MYG1 exonuclease (C12orf10) in Gallus gallus [A0A8V0ZZL9]

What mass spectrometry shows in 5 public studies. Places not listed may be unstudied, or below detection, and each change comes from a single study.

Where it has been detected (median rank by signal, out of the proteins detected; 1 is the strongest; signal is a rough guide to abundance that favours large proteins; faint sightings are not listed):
• brain: rank 1400 of 6300 (1 study)
• DT40 cells: rank 1700 of 5100 (2 studies, 1100 to 2200)
• liver: rank 1800 of 5300 (1 study)
• embryonic fibroblasts: rank 1300 of 2300 (1 study)